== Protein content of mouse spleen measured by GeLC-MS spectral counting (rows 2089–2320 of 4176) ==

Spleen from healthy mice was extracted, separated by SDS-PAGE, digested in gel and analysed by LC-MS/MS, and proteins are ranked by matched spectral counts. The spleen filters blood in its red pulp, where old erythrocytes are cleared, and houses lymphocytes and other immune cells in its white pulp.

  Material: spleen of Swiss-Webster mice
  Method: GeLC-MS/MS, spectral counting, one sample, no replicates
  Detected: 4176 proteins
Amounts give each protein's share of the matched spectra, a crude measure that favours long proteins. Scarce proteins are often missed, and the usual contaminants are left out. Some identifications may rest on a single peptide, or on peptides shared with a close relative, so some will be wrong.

2089. Nup107, Nuclear pore complex protein Nup107	0.01%
2090. Txndc9, Thioredoxin domain-containing protein 9	0.01%
2091. Arfip1, Arfaptin-1	0.01%
2092. Kpna1, Importin subunit alpha-5	0.01%
2093. Ahcyl1, S-adenosylhomocysteine hydrolase-like protein 1	0.01%
2094. Ctse, Cathepsin E	0.01%
2095. Atg2b, Autophagy-related protein 2 homolog B	0.01%
2096. Scyl3, Protein-associating with the carboxyl-terminal domain of ezrin	0.01%
2097. Dcxr, L-xylulose reductase	0.01%
2098. Mesdc2, Mesoderm development candidate 2	0.01%
2099. Eif6, Eukaryotic translation initiation factor 6	0.01%
2100. COX1, Cytochrome c oxidase subunit 1	0.01%
2101. Gm5578, similar to RIKEN cDNA 0610010K06 gene	0.01%
2102. Rnmt, mRNA cap guanine-N(7) methyltransferase	0.01%
2103. Ifih1, Interferon-induced helicase C domain-containing protein 1	0.01%
2104. Slc25a1, Tricarboxylate transport protein, mitochondrial	0.01%
2105. Ubxn1, UBX domain-containing protein 1	0.01%
2106. Gm5462, similar to 40S ribosomal protein S12	0.01%
2107. Csrp2, Cysteine and glycine-rich protein 2	0.01%
2108. 4931406C07Rik, Ester hydrolase C11orf54 homolog	0.01%
2109. Idi1, Isopentenyl-diphosphate Delta-isomerase 1	0.01%
2110. Rela, Transcription factor p65	0.01%
2111. Preb, Guanine nucleotide-exchange factor SEC12	0.01%
2112. Gimap8, GTPase IMAP family member 8	0.01%
2113. Uchl3, Ubiquitin carboxyl-terminal hydrolase isozyme L3	0.01%
2114. Wdr44, WD repeat-containing protein 44	0.01%
2115. Ampd2, AMP deaminase 2	0.01%
2116. Fam40a, Protein FAM40A	0.01%
2117. Hvcn1, Voltage-gated hydrogen channel 1	0.01%
2118. Stk38, Serine/threonine-protein kinase 38	0.01%
2119. Fam114a2, Protein FAM114A2	0.01%
2120. Rpap3, RNA polymerase II-associated protein 3	0.01%
2121. Sra1, Steroid receptor RNA activator 1	0.01%
2122. Dpp8, Dipeptidyl peptidase 8	0.01%
2123. Dhx30, ATP-dependent RNA helicase DHX30	0.01%
2124. Aldh3a2, Aldehyde dehydrogenase family 3 member A2	0.01%
2125. 1300010F03Rik, Uncharacterized protein KIAA0564 homolog	0.01%
2126. Dido1, Death-inducer obliterator 1	0.01%
2127. Tcirg1, T-cell, immune regulator 1, ATPase, H+ transporting, lysosomal V0 protein A3	0.01%
2128. Lyar, Cell growth-regulating nucleolar protein	0.01%
2129. Serpinb9, serine (or cysteine) proteinase inhibitor, clade B, member 9	0.01%
2130. Nono, Non-POU domain-containing octamer-binding protein	0.01%
2131. Diablo, Diablo IAP-binding mitochondrial protein	0.01%
2132. Cryz, Quinone oxidoreductase	0.01%
2133. Mfge8, Lactadherin	0.01%
2134. Dis3, Exosome complex exonuclease RRP44	0.01%
2135. Cdkn1b, Cyclin-dependent kinase inhibitor 1B	0.01%
2136. Zc3h15, Zinc finger CCCH domain-containing protein 15	0.01%
2137. Rnaseh2c, Ribonuclease H2 subunit C	0.01%
2138. Exoc8, Exocyst complex component 8	0.01%
2139. Trappc5, Trafficking protein particle complex subunit 5	0.01%
2140. Spryd4, SPRY domain-containing protein 4	0.01%
2141. Srrm2, Serine/arginine repetitive matrix protein 2	0.01%
2142. Ric8, Synembryn-A	0.01%
2143. Eif2b3, eukaryotic translation initiation factor 2B, subunit 3 gamma isoform 1	0.01%
2144. Mrpl37, Large ribosomal subunit protein mL37	0.01%
2145. Kdelr1, ER lumen protein-retaining receptor 1	0.01%
2146. Vps16, Vacuolar protein sorting-associated protein 16 homolog	0.01%
2147. Arhgap27, Rho GTPase-activating protein 27	0.01%
2148. Tmem2, Transmembrane protein 2	0.01%
2149. Cyb5r1, NADH-cytochrome b5 reductase 1	0.01%
2150. Ubb, Polyubiquitin-B	0.01%
2151. Wdr81, WD repeat-containing protein 81	0.01%
2152. Basp1, Brain acid soluble protein 1	0.01%
2153. Clca1, Calcium-activated chloride channel regulator 1	0.01%
2154. Nup188, Nucleoporin NUP188	0.01%
2155. Vav2, Guanine nucleotide exchange factor VAV2	0.01%
2156. Rras2, Ras-related protein R-Ras2	0.01%
2157. Eng, Endoglin	0.01%
2158. Gmip, GEM-interacting protein	0.01%
2159. Ubqln2, Ubiquilin-2	0.01%
2160. Plbd2, Putative phospholipase B-like 2	0.01%
2161. Ly86, Lymphocyte antigen 86	0.01%
2162. Pnliprp1, Inactive pancreatic lipase-related protein 1	0.01%
2163. Carhsp1, Calcium-regulated heat stable protein 1	0.01%
2164. Trappc4, Trafficking protein particle complex subunit 4	0.01%
2165. Aacs, Acetoacetyl-CoA synthetase	0.01%
2166. Nipsnap1, Protein NipSnap homolog 1	0.01%
2167. Iqgap3, IQ motif containing GTPase activating protein 3	0.01%
2168. Pdgfrb, Platelet-derived growth factor receptor beta	0.01%
2169. Mapre2, Microtubule-associated protein RP/EB family member 2	0.01%
2170. Cdv3, Protein CDV3	0.01%
2171. Arfgap1, ADP-ribosylation factor GTPase-activating protein 1	0.01%
2172. Trim25, E3 ubiquitin/ISG15 ligase TRIM25	0.01%
2173. Slc25a37, Mitoferrin-1	0.01%
2174. Cela3b, Chymotrypsin-like elastase family member 3B	0.01%
2175. Dffa, DNA fragmentation factor subunit alpha	0.01%
2176. Stat6, Signal transducer and transcription activator 6	0.01%
2177. Naaa, N-acylethanolamine-hydrolyzing acid amidase	0.01%
2178. Pdlim5, PDZ and LIM domain protein 5	0.01%
2179. 0610011F06Rik, UPF0585 protein C16orf13 homolog	0.01%
2180. Naga, Alpha-N-acetylgalactosaminidase	0.01%
2181. Gsk3a, Glycogen synthase kinase-3 alpha	0.01%
2182. 2810405K02Rik, Uncharacterized protein C1orf93 homolog	0.01%
2183. Mettl1, tRNA (guanine-N(7)-)-methyltransferase	0.01%
2184. Prkag1, 5'-AMP-activated protein kinase subunit gamma-1	0.01%
2185. Wdr91, WD repeat-containing protein 91	0.01%
2186. Bat2, Large proline-rich protein BAT2	0.01%
2187. Mettl13, eEF1A lysine and N-terminal methyltransferase	0.01%
2188. Stk24, Serine/threonine-protein kinase 24	0.01%
2189. B2m, Beta-2-microglobulin	0.01%
2190. Cbfb, Core-binding factor subunit beta	0.01%
2191. Cfdp1, Craniofacial development protein 1	0.01%
2192. 0610037L13Rik, UPF0587 protein C1orf123 homolog	0.01%
2193. Plod3, Multifunctional procollagen lysine hydroxylase and glycosyltransferase LH3	0.01%
2194. Rbm16, similar to mKIAA1116 protein isoform 8	0.01%
2195. Mcts2, Malignant T-cell-amplified sequence 2	0.01%
2196. Cggbp1, CGG triplet repeat-binding protein 1	0.01%
2197. Atp6v1d, V-type proton ATPase subunit D	0.01%
2198. Nup88, Nuclear pore complex protein Nup88	0.01%
2199. Gmfb, Glia maturation factor beta	0.01%
2200. Gtf2f2, General transcription factor IIF subunit 2	0.01%
2201. Npc2, NPC intracellular cholesterol transporter 2	0.01%
2202. Zfr, Zinc finger RNA-binding protein	0.01%
2203. Cog1, Conserved oligomeric Golgi complex subunit 1	0.01%
2204. Rbbp9, Serine hydrolase RBBP9	0.01%
2205. Tfg, Trk-fused	0.01%
2206. Ccdc93, Coiled-coil domain-containing protein 93	0.01%
2207. Psma8, Proteasome subunit alpha type-8	0.01%
2208. Atp2b4, Plasma membrane calcium-transporting ATPase 4	0.01%
2209. Prosc, Proline synthetase co-transcribed bacterial homolog protein	0.01%
2210. Nop58, Nucleolar protein 58	0.01%
2211. Rhag, Ammonium transporter Rh type A	0.01%
2212. Edc3, Enhancer of mRNA-decapping protein 3	0.01%
2213. Psmd9, 26S proteasome non-ATPase regulatory subunit 9	0.01%
2214. Rnaseh2b, Ribonuclease H2 subunit B	0.01%
2215. Top2b, DNA topoisomerase 2-beta	0.0095%
2216. Atm, Serine-protein kinase ATM	0.0095%
2217. Aup1, Lipid droplet-regulating VLDL assembly factor AUP1	0.0095%
2218. Mtap1a, Microtubule-associated protein 1A	0.0095%
2219. Rabl5, Rab-like protein 5	0.0095%
2220. Tes, Testin	0.0095%
2221. Glb1, Beta-galactosidase	0.0095%
2222. Ptges2, Prostaglandin E synthase 2	0.0095%
2223. EG622147, Envelope polyprotein	0.0095%
2224. 2400003C14Rik, IST1 homolog	0.0095%
2225. Dnajc5, DnaJ homolog subfamily C member 5	0.0095%
2226. Acin1, Apoptotic chromatin condensation inducer in the nucleus	0.0095%
2227. Arhgap18, Rho GTPase-activating protein 18	0.0095%
2228. Lipa, Lysosomal acid lipase/cholesteryl ester hydrolase	0.0095%
2229. Wdr12, Ribosome biogenesis protein WDR12	0.0095%
2230. Exoc3, Exocyst complex component 3	0.0095%
2231. Pdia5, Protein disulfide-isomerase A5	0.0095%
2232. Gss, Glutathione synthetase	0.0095%
2233. Nudt16l1, Tudor-interacting repair regulator protein	0.0095%
2234. 2310022B05Rik, Uncharacterized protein C1orf198 homolog	0.0095%
2235. Mgst3, Glutathione S-transferase 3, mitochondrial	0.0095%
2236. LOC100047603, Disks large homolog 1	0.0095%
2237. Gna11, Guanine nucleotide-binding protein subunit alpha-11	0.0095%
2238. Gns, N-acetylglucosamine-6-sulfatase	0.0095%
2239. Ncor1, Nuclear receptor corepressor 1	0.0095%
2240. Abcb6, ATP-binding cassette sub-family B member 6	0.0095%
2241. ND1, NADH-ubiquinone oxidoreductase chain 1	0.0095%
2242. Ddrgk1, DDRGK domain-containing protein 1	0.0095%
2243. LOC100047806, Peptidyl-prolyl cis-trans isomerase-like 1	0.0095%
2244. Hpca, Neuron-specific calcium-binding protein hippocalcin	0.0095%
2245. Pex5, Peroxisomal targeting signal 1 receptor	0.0095%
2246. Fxr1, RNA-binding protein FXR1	0.0095%
2247. Cog8, Conserved oligomeric Golgi complex subunit 8	0.0095%
2248. Pecam1, Platelet endothelial cell adhesion molecule	0.0095%
2249. Sh3bgrl, Adapter Sh3bgrl	0.0095%
2250. Heatr2, HEAT repeat containing 2	0.0095%
2251. Zcchc8, Zinc finger CCHC domain-containing protein 8	0.0095%
2252. Irf3, Interferon regulatory factor 3	0.0095%
2253. Anapc2, Anaphase-promoting complex subunit 2	0.0095%
2254. Man2b1, Lysosomal alpha-mannosidase	0.0095%
2255. Gtf2b, Transcription initiation factor IIB	0.0095%
2256. Arpc1a, Actin-related protein 2/3 complex subunit 1A	0.0095%
2257. Rnaseh2a, Ribonuclease H2 subunit A	0.0095%
2258. Ccdc88a, Girdin	0.0095%
2259. Gins1, DNA replication complex GINS protein PSF1	0.0095%
2260. 1700052N19Rik, UPF0364 protein C6orf211 homolog	0.0095%
2261. Car3, Carbonic anhydrase 3	0.0095%
2262. Myl9, Myosin regulatory light polypeptide 9	0.0095%
2263. Parp9, Protein mono-ADP-ribosyltransferase PARP9	0.0095%
2264. Nanp, N-acylneuraminate-9-phosphatase	0.0095%
2265. Pdhx, Pyruvate dehydrogenase protein X component, mitochondrial	0.0095%
2266. Dguok, Deoxyguanosine kinase, mitochondrial	0.0095%
2267. Cstf1, Cleavage stimulation factor subunit 1	0.0095%
2268. Cel, Bile salt-activated lipase	0.0095%
2269. Itga9, Integrin alpha-9	0.0095%
2270. Rcsd1, CapZ-interacting protein	0.0095%
2271. Chchd3, MICOS complex subunit Mic19	0.0095%
2272. Aadacl1, Arylacetamide deacetylase-like 1	0.0095%
2273. Trp53bp1, transformation related protein 53 binding protein 1	0.0095%
2274. Cd81, CD81 antigen	0.0095%
2275. Htatip2, Protein HTATIP2	0.0095%
2276. Fam129b, Niban-like protein 1	0.0095%
2277. Nipsnap3a, Protein NipSnap homolog 3A	0.0095%
2278. Wibg, Partner of Y14 and mago	0.0095%
2279. Coq9, Ubiquinone biosynthesis protein COQ9, mitochondrial	0.0095%
2280. Wdr5, WD repeat-containing protein 5	0.0095%
2281. Plcg1, 1-phosphatidylinositol 4,5-bisphosphate phosphodiesterase gamma-1	0.0095%
2282. Trip13, Pachytene checkpoint protein 2 homolog	0.0095%
2283. Ppp1r14b, Protein phosphatase 1 regulatory subunit 14B	0.0095%
2284. Rnf114, E3 ubiquitin-protein ligase RNF114	0.0095%
2285. Lgtn, Ligatin	0.0095%
2286. Eif2b2, Translation initiation factor eIF2B subunit beta	0.0095%
2287. Pabpn1, Polyadenylate-binding protein 2	0.0095%
2288. Kel, Kell blood group glycoprotein homolog	0.0095%
2289. Pccb, Propionyl-CoA carboxylase beta chain, mitochondrial	0.0095%
2290. Myof, Myoferlin	0.0095%
2291. Dmbt1, Scavenger receptor cysteine-rich domain-containing protein DMBT1	0.0095%
2292. Crnkl1, Crooked neck-like protein 1	0.0095%
2293. Rrp1, Ribosomal RNA processing protein 1 homolog A	0.0095%
2294. Apoo, MICOS complex subunit Mic26	0.0095%
2295. Srpr, Signal recognition particle receptor subunit alpha	0.0095%
2296. Ipo11, Importin-11	0.0095%
2297. Polr2g, DNA-directed RNA polymerase II subunit RPB7	0.0095%
2298. Atg3, Ubiquitin-like-conjugating enzyme ATG3	0.0095%
2299. Pole, DNA polymerase epsilon catalytic subunit A	0.0095%
2300. LOC100048559, Splicing factor, arginine/serine-rich 1	0.0095%
2301. Serpina1b, Alpha-1-antitrypsin 1-2	0.0095%
2302. Hspb1, Heat shock protein beta-1	0.0095%
2303. Mrps25, Small ribosomal subunit protein mS25	0.0095%
2304. IPI00329998, 11 kDa protein	0.0095%
2305. Asap1, Arf-GAP with SH3 domain, ANK repeat and PH domain-containing protein 1	0.0095%
2306. Gm10027, similar to ribosomal protein isoform 1	0.0095%
2307. Mtx1, Metaxin-1	0.0095%
2308. Gaa, Lysosomal alpha-glucosidase	0.0095%
2309. Efr3a, Protein EFR3 homolog A	0.0095%
2310. Arf1, ADP-ribosylation factor 1	0.0095%
2311. Arl6ip1, ADP-ribosylation factor-like protein 6-interacting protein 1	0.0095%
2312. Ccdc88b, Coiled-coil domain-containing protein 88B	0.0095%
2313. Epn1, Epsin-1	0.0095%
2314. Tars2, Threonine--tRNA ligase, mitochondrial	0.0095%
2315. Serinc3, Serine incorporator 3	0.0095%
2316. Aspscr1, Tether containing UBX domain for GLUT4	0.0095%
2317. Usp52, PAB-dependent poly(A)-specific ribonuclease subunit 2	0.0095%
2318. Dctn4, Dynactin subunit 4	0.0095%
2319. Psmg1, Proteasome assembly chaperone 1	0.0095%
2320. Dcun1d1, DCN1-like protein 1	0.0095%